# Coro1b – Coronin-1B in Rattus norvegicus

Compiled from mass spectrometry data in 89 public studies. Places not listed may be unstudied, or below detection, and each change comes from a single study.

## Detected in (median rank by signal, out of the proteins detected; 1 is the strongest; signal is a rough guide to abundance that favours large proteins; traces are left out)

- spleen  rank 140 of 2600 (1 study)
- NR8383 cells  rank 210 of 3700 (2 studies, 180 to 250)
- NR8383 macrophages  rank 150 of 1300 (1 study)
- thymus  rank 320 of 3800 (1 study)
- spermatids  rank 370 of 4200 (1 study)
- INS-1E cells  rank 540 of 6300 (2 studies, 420 to 650)
- spermatocytes  rank 490 of 4300 (1 study)
- urine  rank 340 of 1900 (1 study)
- oligodendrocyte precursor cells  rank 500 of 3400 (1 study)
- lung  rank 640 of 5100 (3 studies, 310 to 690)
- INS-1 cells  rank 650 of 5000 (1 study)
- medial prefrontal cortex  rank 610 of 4500 (1 study)
- nucleus accumbens  rank 740 of 5900 (2 studies, 690 to 790)
- bone marrow mesenchymal stromal cells  rank 880 of 7300 (1 study)
- colon  rank 480 of 1800 (1 study)
- astrocytes  rank 690 of 3700 (1 study)
- cardiac fibroblasts  rank 640 of 2800 (1 study)
- neocortex  rank 700 of 3300 (1 study)
- PC12 cells  rank 740 of 3600 (3 studies, 620 to 860)
- frontal cortex  rank 960 of 5800 (2 studies, 810 to 1100)
- hippocampus  rank 860 of 4600 (8 studies, middle half 750 to 1100)
- Sertoli cells  rank 860 of 4400 (1 study)
- C6 cells  rank 490 of 1300 (1 study)
- visual cortex  rank 590 of 1900 (1 study)
- lateral septum  rank 830 of 3800 (1 study)
- testis  rank 800 of 3000 (4 studies, 580 to 950)
- kidney  rank 940 of 4000 (6 studies, 650 to 1300)
- brain  rank 850 of 3200 (9 studies, middle half 720 to 1100)
- spinal cord  rank 1100 of 5500 (4 studies, 670 to 1900)
- ependymal cells  rank 530 of 1100 (1 study)
- trigeminal ganglion  rank 1100 of 4800 (1 study)
- submandibular gland  rank 1100 of 4700 (1 study)
- glomerulus  rank 1300 of 6200 (1 study)
- liver  rank 1000 of 3300 (13 studies, middle half 870 to 1200)
- ovary  rank 870 of 2400 (1 study)
- INS-1 832/13 cells  rank 1000 of 3200 (1 study)
- prostate  rank 1200 of 3900 (1 study)
- heart left ventricle  rank 1100 of 3400 (3 studies, 1100 to 1900)
- kidney tubules  rank 1500 of 5900 (1 study)
- cardiomyocytes  rank 1200 of 3500 (4 studies, 930 to 2100)
- medial amygdala  rank 1300 of 4500 (1 study)
- cardiomyocyte-neuron co-culture  rank 1000 of 2500 (1 study)
- skeletal muscle  rank 1000 of 2600 (2 studies, 930 to 1100)
- cortical neurons  rank 1200 of 3300 (2 studies, 770 to 1600)
- cultured neuronal cells  rank 1700 of 6300 (1 study)
- bronchoalveolar lavage fluid  rank 750 of 1100 (1 study)
- RCS cells  rank 1300 of 3400 (1 study)
- cerebellum molecular layer  rank 1700 of 5100 (1 study)
- heart  rank 1700 of 4500 (6 studies, 700 to 2400)
- cerebellar white matter  rank 1800 of 4900 (1 study)
- cerebral cortex  rank 1600 of 3900 (1 study)
- right atrium  rank 2000 of 5700 (1 study)
- atrial cardiomyocytes  rank 1700 of 4400 (1 study)
- cochlea  rank 1200 of 2000 (1 study)
- neurointermediate lobe of pituitary  rank 2300 of 7400 (2 studies)
- spinal dorsal horn  rank 1100 of 1700 (1 study)
- left atrium  rank 2100 of 5600 (1 study)
- right ventricle  rank 2100 of 5300 (1 study)
- heart primordium  rank 2600 of 7200 (1 study)
- left ventricle  rank 2200 of 5400 (1 study)
- primitive heart tube  rank 2700 of 7100 (1 study)
- primary hepatocytes  rank 1500 of 2200 (1 study)
- R28 cells  rank 2100 of 4200 (1 study)

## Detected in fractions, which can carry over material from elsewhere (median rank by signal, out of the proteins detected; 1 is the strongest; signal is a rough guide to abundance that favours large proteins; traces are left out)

- INS-1E cells, nucleus  rank 140 of 9300 (1 study)
- INS-1E cells, cytoplasm  rank 480 of 6800 (1 study)
- INS-1E cells, membranes  rank 560 of 9300 (1 study)
- PC12 cells, culture medium  rank 520 of 1900 (1 study)
- frontal cortex, synaptosomes  rank 1200 of 6700 (1 study)
- cultured neuronal cells, culture medium  rank 790 of 2900 (1 study)

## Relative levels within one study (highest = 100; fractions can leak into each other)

- spleen 100, lung 55, brain 30, liver 29, down to skeletal muscle 10
- lung 100, kidney 69, testis 63, skeletal muscle 47
- fractions of INS-1E cells: nucleus 100, cytoplasm 24, whole 20, membranes 15

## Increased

- Tbx18 transduction vs GFP transduction — neonatal rat ventricular myocytes in culture — 1.4× (n=5)

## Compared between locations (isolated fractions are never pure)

- cardiac fibroblasts vs cardiomyocytes — Rattus norvegicus — 2.4× higher (n=3)
- membrane fraction vs total lysate — Rattus norvegicus INS-1E cells — 1.6× lower (n=3)
- nucleus vs total lysate — Rattus norvegicus INS-1E cells — 4.8× higher (n=3)